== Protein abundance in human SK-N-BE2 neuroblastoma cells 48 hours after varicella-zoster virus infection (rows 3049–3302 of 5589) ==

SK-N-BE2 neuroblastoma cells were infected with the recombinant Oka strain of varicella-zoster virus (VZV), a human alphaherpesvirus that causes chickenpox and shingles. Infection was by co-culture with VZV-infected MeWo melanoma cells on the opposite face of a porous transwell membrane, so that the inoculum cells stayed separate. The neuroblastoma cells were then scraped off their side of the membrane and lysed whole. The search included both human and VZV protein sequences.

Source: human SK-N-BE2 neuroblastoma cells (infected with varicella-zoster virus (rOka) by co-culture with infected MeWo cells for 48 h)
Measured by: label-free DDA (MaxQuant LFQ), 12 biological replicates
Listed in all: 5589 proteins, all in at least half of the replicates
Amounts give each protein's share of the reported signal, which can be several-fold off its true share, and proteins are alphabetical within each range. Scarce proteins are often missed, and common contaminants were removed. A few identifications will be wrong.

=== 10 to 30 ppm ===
ABCB6 – ATP-binding cassette sub-family B member 6
ABCC1 – Multidrug resistance-associated protein 1
ABHD12 – Lysophosphatidylserine lipase ABHD12
ABRACL – Costars family protein ABRACL
ABT1 – Activator of basal transcription 1
ACBD6 – Acyl-CoA-binding domain-containing protein 6
ACP2 – Lysosomal acid phosphatase
AGAP3 – Arf-GAP with GTPase, ANK repeat and PH domain-containing protein 3
AGPAT4 – 1-acyl-sn-glycerol-3-phosphate acyltransferase delta
AKAP17A – A-kinase anchor protein 17A
AKT3 – RAC-gamma serine/threonine-protein kinase
ALDH4A1 – Delta-1-pyrroline-5-carboxylate dehydrogenase, mitochondrial
ALDH5A1 – Succinate-semialdehyde dehydrogenase, mitochondrial
ALG8 – Dolichyl pyrophosphate Glc1Man9GlcNAc2 alpha-1,3-glucosyltransferase
ALKBH5 – RNA demethylase ALKBH5
ANAPC1 – Anaphase-promoting complex subunit 1
AP3S1 – AP-3 complex subunit sigma-1
APOOL – MICOS complex subunit MIC27
ARFGAP1 – ADP-ribosylation factor GTPase-activating protein 1
ARFGAP2 – ADP-ribosylation factor GTPase-activating protein 2
ASAH1 – Acid ceramidase
ASRGL1 – Isoaspartyl peptidase/L-asparaginase
ATE1 – Arginyl-tRNA--protein transferase 1
ATG3 – Ubiquitin-like-conjugating enzyme ATG3
ATP5F1E/ATP5F1EP2 – ATP synthase F(1) complex subunit epsilon, mitochondrial
ATP6AP1 – V-type proton ATPase subunit S1
ATP6V1D – V-type proton ATPase subunit D
B3GAT3 – Galactosylgalactosylxylosylprotein 3-beta-glucuronosyltransferase 3
BACC1 – BPTF-associated chromatin complex component 1
BCL11A – BCL11 transcription factor A
BRD1 – Bromodomain-containing protein 1
C2CD5 – C2 domain-containing protein 5
C8orf82 – UPF0598 protein C8orf82
CBL – E3 ubiquitin-protein ligase CBL
CCDC51 – Mitochondrial potassium channel
CCNK – Cyclin-K
CCNT1 – Cyclin-T1
CD248 – Endosialin
CD47 – Leukocyte surface antigen CD47
CDC23 – Cell division cycle protein 23 homolog
CDCA2 – Cell division cycle-associated protein 2
CDK2 – Cyclin-dependent kinase 2
CDK4 – Cyclin-dependent kinase 4
CHD1L – Chromodomain-helicase-DNA-binding protein 1-like
CHMP1A – Charged multivesicular body protein 1a
CIAO1 – Probable cytosolic iron-sulfur protein assembly protein CIAO1
CKAP2 – Cytoskeleton-associated protein 2
CKS1B – Cyclin-dependent kinases regulatory subunit 1
CLP1 – Polyribonucleotide 5'-hydroxyl-kinase Clp1
CLVS2 – Clavesin-2
CNOT9 – CCR4-NOT transcription complex subunit 9
CNRIP1 – CB1 cannabinoid receptor-interacting protein 1
COA3 – Cytochrome c oxidase assembly factor 3 homolog, mitochondrial
COMMD8 – COMM domain-containing protein 8
COX20 – Cytochrome c oxidase assembly protein COX20, mitochondrial
CPLX3 – Complexin-3
CRYZL1 – Quinone oxidoreductase-like protein 1
CTSA – Lysosomal protective protein
CTTNBP2NL – CTTNBP2 N-terminal-like protein
CXXC1 – CXXC-type zinc finger protein 1
CYB5A – Cytochrome b5
CZIB – CXXC motif containing zinc binding protein
DCHS1 – Protocadherin-16
DDX28 – Probable ATP-dependent RNA helicase DDX28
DDX51 – ATP-dependent RNA helicase DDX51
DIAPH2 – Protein diaphanous homolog 2
DNAJC19 – Mitochondrial import inner membrane translocase subunit TIM14
DNPH1 – 5-hydroxymethyl-dUMP N-hydrolase
DPAGT1 – UDP-N-acetylglucosamine--dolichyl-phosphate N-acetylglucosaminephosphotransferase
EFL1 – Elongation factor-like GTPase 1
EHBP1 – EH domain-binding protein 1
EMSY – BRCA2-interacting transcriptional repressor EMSY
EPHX1 – Epoxide hydrolase 1
ERC1 – ELKS/Rab6-interacting/CAST family member 1
ERCC3 – General transcription and DNA repair factor IIH helicase/translocase subunit XPB
ESRRG – Estrogen-related receptor gamma
EXOC2 – Exocyst complex component 2
EXOC8 – Exocyst complex component 8
FAM91A1 – Protein FAM91A1
FBXO30 – F-box only protein 30
FKBP15 – FK506-binding protein 15
FMN1 – Formin-1
FN3KRP – Ketosamine-3-kinase
FNBP4 – Formin-binding protein 4
GET4 – Golgi to ER traffic protein 4 homolog
GMPR2 – GMP reductase 2
GNPAT – Dihydroxyacetone phosphate acyltransferase
GOLPH3 – Golgi phosphoprotein 3
GOSR2 – Golgi SNAP receptor complex member 2
GRIPAP1 – GRIP1-associated protein 1
GTF2E1 – General transcription factor IIE subunit 1
HSDL1 – Inactive hydroxysteroid dehydrogenase-like protein 1
HTATIP2 – Protein HTATIP2
HTT – Huntingtin
ICA1 – Islet cell autoantigen 1
IKBIP – Inhibitor of nuclear factor kappa-B kinase-interacting protein
INPPL1 – Phosphatidylinositol 3,4,5-trisphosphate 5-phosphatase 2
INTS12 – Integrator complex subunit 12
INTS14 – Integrator complex subunit 14
INTS5 – Integrator complex subunit 5
ITPR1 – Inositol 1,4,5-trisphosphate-gated calcium channel ITPR1
IVNS1ABP – Influenza virus NS1A-binding protein
KIF20B – Kinesin-like protein KIF20B
KIF3B – Kinesin-like protein KIF3B
KIN – DNA/RNA-binding protein KIN17
KLC4 – Kinesin light chain 4
KPNA1 – Importin subunit alpha-5
LANCL2 – LanC-like protein 2
LCMT1 – Leucine carboxyl methyltransferase 1
LPGAT1 – Acyl-CoA:lysophosphatidylglycerol acyltransferase 1
LSM1 – U6 snRNA-associated Sm-like protein LSm1
LYPLAL1 – Lysophospholipase-like protein 1
M0QYT0 – RRM domain-containing protein
MAP1A – Microtubule-associated protein 1A
MAPK3 – Mitogen-activated protein kinase 3
MAPRE2 – Microtubule-associated protein RP/EB family member 2
MED14 – Mediator of RNA polymerase II transcription subunit 14
MED15 – Mediator of RNA polymerase II transcription subunit 15
MED27 – Mediator of RNA polymerase II transcription subunit 27
MEMO1 – Protein MEMO1
MGA – MAX gene-associated protein
MGMT – Methylated-DNA--protein-cysteine methyltransferase
MLF2 – Myeloid leukemia factor 2
MLLT1 – Protein ENL
MOB1A – MOB kinase activator 1A
MRPS14 – Small ribosomal subunit protein uS14m
MRPS15 – Small ribosomal subunit protein uS15m
MRPS16 – Small ribosomal subunit protein bS16m
MRPS24 – Small ribosomal subunit protein uS3m
MRPS6 – Small ribosomal subunit protein bS6m
MTCL2 – Microtubule cross-linking factor 2
MTERF3 – Transcription termination factor 3, mitochondrial
MYCBP – c-Myc-binding protein
MYCBP2 – E3 ubiquitin-protein ligase MYCBP2
NAV1 – Neuron navigator 1
NCSTN – Nicastrin
NDC80 – Kinetochore protein NDC80 homolog
NDUFAF3 – NADH dehydrogenase [ubiquinone] 1 alpha subcomplex assembly factor 3
NDUFB3 – NADH dehydrogenase [ubiquinone] 1 beta subcomplex subunit 3
NME3 – Nucleoside diphosphate kinase 3
NOL3 – Nucleolar protein 3
NPAT – Protein NPAT
NQO1 – NAD(P)H dehydrogenase [quinone] 1
NR2C2AP – Nuclear receptor 2C2-associated protein
NRBP1 – Nuclear receptor-binding protein
NT5C – 5'(3')-deoxyribonucleotidase, cytosolic type
NT5C2 – Cytosolic purine 5'-nucleotidase
NTHL1 – Endonuclease III-like protein 1
NUBP1 – Cytosolic Fe-S cluster assembly factor NUBP1
NUCB2 – Nucleobindin-2
NUDT16 – U8 snoRNA-decapping enzyme
NUDT9 – ADP-ribose pyrophosphatase, mitochondrial
NUP58 – Nucleoporin p58/p45
OCRL – Inositol polyphosphate 5-phosphatase OCRL
OTUD6B – Deubiquitinase OTUD6B
PARD3 – Partitioning defective 3 homolog
PARP2 – Poly [ADP-ribose] polymerase 2
PEG10 – Retrotransposon-derived protein PEG10
PEX14 – Peroxisomal membrane protein PEX14
PHF21A – PHD finger protein 21A
PIP5K1A – Phosphatidylinositol 4-phosphate 5-kinase type-1 alpha
PLCB1 – 1-phosphatidylinositol 4,5-bisphosphate phosphodiesterase beta-1
PLCB4 – 1-phosphatidylinositol 4,5-bisphosphate phosphodiesterase beta-4
PMM2 – Phosphomannomutase 2
POLB – DNA polymerase beta
POLG2 – DNA polymerase subunit gamma-2
POLR1D – DNA-directed RNA polymerases I and III subunit RPAC2
POLR3A – DNA-directed RNA polymerase III subunit RPC1
PPFIBP1 – Liprin-beta-1
PPIL3 – Peptidyl-prolyl cis-trans isomerase-like 3
PPIP5K2 – Inositol hexakisphosphate and diphosphoinositol-pentakisphosphate kinase 2
PPOX – Protoporphyrinogen oxidase
PPP1R14B – Protein phosphatase 1 regulatory subunit 14B
PPP3R1 – Calcineurin subunit B type 1
PRKAA1 – 5'-AMP-activated protein kinase catalytic subunit alpha-1
QKI – KH domain-containing RNA-binding protein QKI
QTRT2 – Queuine tRNA-ribosyltransferase accessory subunit 2
RAB33A – Ras-related protein Rab-33A
RAB3A – Ras-related protein Rab-3A
RAB3C – Ras-related protein Rab-3C
RAB3D – Ras-related protein Rab-3D
RABGGTA – Geranylgeranyl transferase type-2 subunit alpha
RABGGTB – Geranylgeranyl transferase type-2 subunit beta
RAD51 – DNA repair protein RAD51 homolog 1
RB1CC1 – RB1-inducible coiled-coil protein 1
RBM20 – RNA-binding protein 20
RBM6 – RNA-binding protein 6
RHOG – Rho-related GTP-binding protein RhoG
RIDA – 2-iminobutanoate/2-iminopropanoate deaminase
RNF114 – E3 ubiquitin-protein ligase RNF114
RNF126 – E3 ubiquitin-protein ligase RNF126
RNGTT – mRNA-capping enzyme
ROR2 – Tyrosine-protein kinase transmembrane receptor ROR2
RPRD1A – Regulation of nuclear pre-mRNA domain-containing protein 1A
RRP36 – Ribosomal RNA processing protein 36 homolog
RSBN1 – Lysine-specific demethylase 9
RSBN1L – Lysine-specific demethylase RSBN1L
SCD – Stearoyl-CoA desaturase
SCG3 – Secretogranin-3
SCO1 – Protein SCO1 homolog, mitochondrial
SDF2 – Stromal cell-derived factor 2
SETDB1 – Histone-lysine N-methyltransferase SETDB1
SIRT1 – NAD-dependent protein deacetylase sirtuin-1
SLC38A1 – Sodium-coupled neutral amino acid symporter 1
SLC39A14 – Metal cation symporter ZIP14
SLFN14 – Protein SLFN14
SNIP1 – Smad nuclear-interacting protein 1
SP3 – Transcription factor Sp3
SPAG5 – Sperm-associated antigen 5
SPAG7 – Sperm-associated antigen 7
SPATS2 – Spermatogenesis-associated serine-rich protein 2
STIM1 – Stromal interaction molecule 1
STX12 – Syntaxin-12
TBC1D5 – TBC1 domain family member 5
TBPL1 – TATA box-binding protein-like 1
TCF4 – Transcription factor 4
TEAD1 – Transcriptional enhancer factor TEF-1
TELO2 – Telomere length regulation protein TEL2 homolog
TFAP2B – Transcription factor AP-2-beta
TFB1M – Dimethyladenosine transferase 1, mitochondrial
TIMELESS – Protein timeless homolog
TIMM8B – Mitochondrial import inner membrane translocase subunit Tim8 B
TMEM126A – Transmembrane protein 126A
TMEM87A – Transmembrane protein 87A
TMOD3 – Tropomodulin-3
TRAPPC3 – Trafficking protein particle complex subunit 3
TRIM67 – Tripartite motif-containing protein 67
TSSC4 – U5 small nuclear ribonucleoprotein TSSC4
UBE2G1 – Ubiquitin-conjugating enzyme E2 G1
UBE2G2 – Ubiquitin-conjugating enzyme E2 G2
UBE2Q1 – Ubiquitin-conjugating enzyme E2 Q1
UBLCP1 – Ubiquitin-like domain-containing CTD phosphatase 1
UBR1 – E3 ubiquitin-protein ligase UBR1
UFM1 – Ubiquitin-fold modifier 1
UNG – Uracil-DNA glycosylase
USP11 – Ubiquitin carboxyl-terminal hydrolase 11
USP28 – Ubiquitin carboxyl-terminal hydrolase 28
VPS13C – Intermembrane lipid transfer protein VPS13C
VPS28 – Vacuolar protein sorting-associated protein 28 homolog
VPS45 – Vacuolar protein sorting-associated protein 45
VPS4B – Vacuolar protein sorting-associated protein 4B
WASHC4 – WASH complex subunit 4
WDR70 – WD repeat-containing protein 70
YRDC – Threonylcarbamoyl-AMP synthase
YTHDC2 – 3'-5' RNA helicase YTHDC2
ZFP91 – E3 ubiquitin-protein ligase ZFP91
ZMYM3 – Zinc finger MYM-type protein 3
ZNF22 – Zinc finger protein 22
ZNF318 – Zinc finger protein 318
ZNF384 – Zinc finger protein 384
ZNF428 – Zinc finger protein 428
ZNF622 – Cytoplasmic 60S subunit biogenesis factor ZNF622
ZNRD2 – Protein ZNRD2
ZZEF1 – Zinc finger ZZ-type and EF-hand domain-containing protein 1